# Myo5a Unconventional myosin-Va in Rattus norvegicus

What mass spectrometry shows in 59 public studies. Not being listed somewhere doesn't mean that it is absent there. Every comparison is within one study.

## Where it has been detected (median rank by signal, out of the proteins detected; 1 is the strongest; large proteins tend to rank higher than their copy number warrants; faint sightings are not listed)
lateral septum: no. 46 of 3800 (1 study)
neurointermediate lobe of pituitary: no. 68 of 7400 (2 studies, 37 to 99)
medial prefrontal cortex: no. 130 of 4500 (1 study)
medial amygdala: no. 190 of 4500 (1 study)
neocortex: no. 190 of 3300 (1 study)
hippocampus: no. 240 of 4400 (9 studies, middle half 120 to 370)
cortical neurons: no. 220 of 3300 (2 studies, 120 to 320)
cerebral cortex: no. 310 of 3900 (1 study)
nucleus accumbens: no. 390 of 5900 (2 studies, 150 to 640)
frontal cortex: no. 480 of 5800 (2 studies, 67 to 890)
brain: no. 470 of 3300 (8 studies, middle half 320 to 590)
cerebellum molecular layer: no. 630 of 5100 (1 study)
cerebellar white matter: no. 620 of 4900 (1 study)
biotube graft: no. 390 of 1600 (1 study)
PC12 cells: no. 660 of 3600 (3 studies, 320 to 1100)
spinal dorsal horn: no. 460 of 1700 (1 study)
trigeminal ganglion: no. 920 of 4800 (1 study)
oligodendrocyte precursor cells: no. 800 of 3400 (1 study)
spinal cord: no. 1100 of 5500 (4 studies, 740 to 1700)
INS-1 832/13 cells: no. 980 of 3200 (1 study)
urine: no. 980 of 1900 (1 study)
heart primordium: no. 1900 of 7200 (1 study)
R28 cells: no. 1500 of 4200 (1 study)
NR8383 cells: no. 2000 of 6000 (1 study)
kidney: no. 2500 of 6200 (4 studies, 1700 to 4000)
INS-1 cells: no. 2400 of 5000 (1 study)
bone marrow mesenchymal stromal cells: no. 3200 of 7300 (1 study)
primitive heart tube: no. 3800 of 7100 (1 study)
heart: no. 3800 of 6700 (1 study)
cultured neuronal cells: no. 3700 of 6300 (1 study)
cardiomyocytes: no. 3700 of 5500 (1 study)
glomerulus: no. 4100 of 6200 (1 study)
kidney tubules: no. 4100 of 5900 (1 study)
INS-1E cells: no. 6400 of 10000 (1 study)

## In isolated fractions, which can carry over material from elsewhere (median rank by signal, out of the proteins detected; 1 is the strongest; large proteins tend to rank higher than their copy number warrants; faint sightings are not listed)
frontal cortex, synaptosomes: no. 67 of 6700 (1 study)
hippocampus, synaptoneurosomes: no. 100 of 3800 (1 study)
brain, synaptic vesicles: no. 190 of 2300 (2 studies, 120 to 270)
striatum, membranes: no. 220 of 2400 (1 study)
spermatids, manchette: no. 230 of 1700 (1 study)
L6 myoblasts, membranes: no. 740 of 6200 (1 study)
PC12 cells, culture medium: no. 440 of 1900 (1 study)
INS-1E cells, cytoplasm: no. 1100 of 6800 (1 study)
INS-1E cells, nucleus: no. 2700 of 9300 (1 study)

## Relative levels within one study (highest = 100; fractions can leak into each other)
brain 100, lung 6, spleen 6, kidney 6, down to testis 3
kidney 100, lung 46, testis 28
fractions of INS-1E cells: cytoplasm 100, nucleus 24, whole 4, membranes 2

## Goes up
hypoxia-ischemia with placebo vs sham surgery [right brain hemisphere of postnatal day 7 Wistar rat pups]: 1.8× (n=12)
Tbx18 transduction vs GFP transduction [neonatal rat ventricular myocytes in culture]: 2.3× (n=5)

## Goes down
1 day of differentiation vs undifferentiated myoblasts [membrane-enriched fraction of rat L6 myoblast cell line differentiated into myotubes]: 1.4× (n=3)
3 days of differentiation vs undifferentiated myoblasts [membrane-enriched fraction of rat L6 myoblast cell line differentiated into myotubes]: 1.8× (n=3)
7-day myotubes vs undifferentiated myoblasts [membrane-enriched fraction of rat L6 myoblast cell line differentiated into myotubes]: 2.1× (n=3)

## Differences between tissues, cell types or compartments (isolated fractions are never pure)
brain vs liver [Rattus norvegicus]: quantified only in brain (n=3)
cytoplasm vs total lysate [Rattus norvegicus INS-1E cells]: 19× higher (n=3)
nucleus vs total lysate [Rattus norvegicus INS-1E cells]: 5.9× higher (n=3)
liver vs brain [Rattus norvegicus]: 62× lower (n=8, technical repeats)
lung vs kidney [Rattus norvegicus]: 2.3× lower (n=4)
testis vs kidney [Rattus norvegicus]: 3.4× lower (n=4)